## BCAS2, Pre-mRNA-splicing factor SPF27 in Gallus gallus [E1BTS4]

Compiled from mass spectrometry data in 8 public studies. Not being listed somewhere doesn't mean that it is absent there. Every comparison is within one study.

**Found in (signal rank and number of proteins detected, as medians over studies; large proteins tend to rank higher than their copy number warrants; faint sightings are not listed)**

* DT40 cells | no. 1500 of 5100 (2 studies, 1300 to 1700)
* chondrogenic micromass culture | no. 2000 of 5900 (1 study)
* midbrain | no. 2400 of 5800 (1 study)
* brain | no. 3100 of 6300 (1 study)
* liver | no. 2900 of 5300 (1 study)
* bursa of Fabricius (Gallus gallus with Reticuloendotheliosis virus) | no. 3700 of 5600 (1 study)

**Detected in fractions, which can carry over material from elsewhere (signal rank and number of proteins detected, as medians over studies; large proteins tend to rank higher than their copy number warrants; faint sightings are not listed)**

* DT40 cells, chromatin | no. 1100 of 4200 (1 study)

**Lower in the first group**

* chondrogenic micromass cultures from chicken embryonic limb bud chondroprogenitor cells | day 15 vs day 1 of chondrogenic culture | 2.5× (n=3)
* chondrogenic micromass cultures from chicken embryonic limb bud chondroprogenitor cells | day 6 vs day 1 of chondrogenic culture | 4.3× (n=3)

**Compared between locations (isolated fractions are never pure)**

* Gallus gallus embryo cells | migrasomes (collagen) vs cell body | 1.5× lower (n=3)
* Gallus gallus embryo cells | migrasomes (trypsin) vs cell body | 1.4× lower (n=2)